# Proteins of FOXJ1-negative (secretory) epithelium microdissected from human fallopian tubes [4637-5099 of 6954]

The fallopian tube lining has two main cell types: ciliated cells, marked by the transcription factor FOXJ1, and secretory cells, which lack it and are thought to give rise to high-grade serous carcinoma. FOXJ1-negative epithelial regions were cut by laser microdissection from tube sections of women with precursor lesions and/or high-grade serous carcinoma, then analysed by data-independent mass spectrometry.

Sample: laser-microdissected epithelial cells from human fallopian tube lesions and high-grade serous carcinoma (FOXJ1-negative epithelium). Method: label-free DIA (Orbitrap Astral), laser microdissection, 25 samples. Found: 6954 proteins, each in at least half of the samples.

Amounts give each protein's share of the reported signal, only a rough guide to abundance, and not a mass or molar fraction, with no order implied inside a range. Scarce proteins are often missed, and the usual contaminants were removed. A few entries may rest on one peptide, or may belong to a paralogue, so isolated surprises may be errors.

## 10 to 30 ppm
AASS
ABCC1
ACBD5
ADI1
AFF4
AGTRAP
AHR
AHSG
AKAP17A
ALOX15
AMACR
ANKRD13D
ANKRD17
ANKRD44
ANKRD6
ANXA8L1
AP1M1
APBB1
APOC2
APP
ARFGEF2
ARHGAP44
ARHGEF17
ARMC3
ARMH3
ATF2
ATF7IP
ATG9A
ATXN2
B4GALT4
BCAP29
BCAR1
BCL9L
BICD2
BICDL2
BLTP2
BPNT2
BRD9
BRMS1L
BSPRY
BST2
BTN2A1
BTN3A1
C4BPA
C7orf57
C9orf78
CA8
CABLES1
CAMK1
CAMK1D
CAND2
CANT1
CAP2
CARD9
CASP10
CC2D1B
CCDC33
CCDC39
CCDC50
CCDC9
CCNL1
CD59
CDAN1
CDKN1B
CEBPB
CEP170
CEP41
CEP44
CEP76
CES2
CFAP45
CFAP53
CHD8
CHGA
CHPT1
CLDN1
CLGN
CLIC5
CLK2
CMSS1
CNPY4
COBL
COG2
COMMD10
COMMD4
COMMD9
COQ6
COX15
CPEB4
CPNE2
CRTAC1
CTCF
CTSS
CWH43
CYP4X1
DAB2IP
DAGLB
DCAF11
DCAF6
DCP1A
DDX52
DIPK2A
DLG5
DNAH1
DNAH10
DNAH7
DNAI1
DOCK5
DOP1B
DSN1
DUSP11
DVL1
DYNC2I2
DYNC2LI1
EFR3A
EGLN1
EHD3
EHMT1
EIF2B1
EMSY
ENOSF1
ENPP4
ERBB4
ERCC3
ERCC5
ESF1
ESS2
EXOG
EXOSC1
EXOSC8
EYA3
F8A1
FAM107A
FAM114A2
FAM210A
FAM98A
FARP2
FASTKD2
FBLL1
FBXW8
FCGRT
FERMT1
FGD4
FIG4
FOCAD
FTSJ1
FUNDC2
GALNT6
GATM
GCAT
GCC2
GDAP2
GEMIN4
GGPS1
GGT3P
GIT2
GLT8D1
GLUL
GNPNAT1
GOSR1
GPLD1
GPX3
GRAMD1C
GRAMD2B
GRSF1
GSKIP
GTF2H4
GUCY1A2
HAUS5
HDAC3
HEXD
HLA-DPB1
HLA-F
HMBOX1
HMCES
HMGN2/HMGN3
HOOK2
HSD17B11
HSF1
HSPA12A
HSPA13
IFT22
IFT80
IGF2R
IGLV1-47
IKBKB
IMPDH1
INF2
INO80C
INSR
IPO13
IQSEC1
ISG15
ISG20L2
ITGA2
ITGAM
ITGB5
ITSN2
KAT7
KAT8
KBTBD2
KIF1B
KIF27
KIF3B
KMT2A
KNOP1
KPNA2
LCP2
LDHD
LGALS8
LIMK1
LIMK2
LIPT2
LPXN
LRPAP1
LYAR
LZTS2
MACROD2
MAGED1
MANBA
MANF
MAP2K5
MAP4K3
MAP7D1
MAPKAPK2
MARS2
MBIP
MBP
ME1
MED17
MED30
MICALL1
MIER1
MKRN2
MOCS2
MPP1
MPV17
MPZL2
MRPS18B
MRPS21
MRPS25
MRPS5
MRRF
MT-ND1
MTG1
MTMR1
MTMR14
MTMR3
MUC16
MUC5B
MYD88
MYO9B
NAA30
NCKIPSD
NDE1
NDUFB6
NEDD1
NENF
NEU1
NFATC2
NFRKB
NFYB
NGDN
NHLRC3
NISCH
NKTR
NLE1
NMI
NOA1
NPNT
NR3C1
NSMCE4A
NUDT18
NVL
OARD1
OAS2
ODAD2
OLFML3
OS9
OSBPL1A
OSGEPL1
OTUD6B
OXLD1
PALD1
PANK2
PAPSS2
PARG
PATL1
PATZ1
PEX1
PHF10
PHPT1
PIK3R2
PIP4K2B
PISD
PLEKHO2
PLXDC2
PMM1
PNPLA4
PNPLA8
POGLUT3
POLR1E
POLR2I
POMGNT1
POP4
PORCN
PPAN
PPHLN1
PPIP5K2
PPP1R11
PPP1R14B
PPP6R2
PPWD1
PRAG1
PRORP
PRPF18
PTX3
PUM2
QRSL1
RAB11FIP1
RAB12
RAB20
RAB27A
RAB33B
RAB43
RABEP1
RABGEF1
RAI1
RALGAPA1
RARS2
RASAL3
RBCK1
RBPJ
RCCD1
RCOR3
REL
RERE
REXO4
RFC1
RFTN1
RGS12
RHBDD2
RHBDF1
RICTOR
RIDA
RINT1
RMND1
RNF214
RNF220
RNGTT
RPP38
RPS6KB2
RPUSD2
RRM1
SAMD1
SAP30L
SAXO2
SCARA3
SCFD2
SCIN
SCYL2
SELENON
SENP1
SERPINA5
SETD7
SFSWAP
SFT2D3
SGF29
SLC12A4
SLC25A46
SLC44A4
SLU7
SLX9
SMC2
SMC5
SNX7
SOS1
SOX13
SPAST
SPATA6L
SPICE1
SPTLC2
SRA1
SRGAP2
STAP2
STIM2
STK10
STK25
STMND1
STX6
SUMF1
SYNE3
SYS1
TAF4
TAF5
TAF6L
TAPBP
TBC1D23
TBL1X
TCF7
TCTN2
TDP2
TEKT1
TENM4
TENT2
TGFBRAP1
THG1L
THSD4
THUMPD3
TIMM17B
TIMM8B
TIMP1
TMEM102
TMEM143
TMEM209
TMEM260
TMEM263
TMT1B
TOR1B
TP53I11
TRA2B
TRAF3IP2
TRIO
TRIP4
TRMT61A
TRPT1
TSEN54
TTN
TUBGCP6
TUT1
TXN2
TXNL4A
TYW5
UBAP1
UBQLN4
UBR2
UBR7
UEVLD
UQCC3
USE1
USP15
USP16
USP28
VAMP7
VANGL2
VILL
VPS28
WAPL
WDR5
WDR55
WDR59
WDR89
WRN
XPO4
YY1
ZC3H6
ZMIZ2
ZNF292
ZNF346
ZNF524
ZNRD2
ZSCAN26
ZZZ3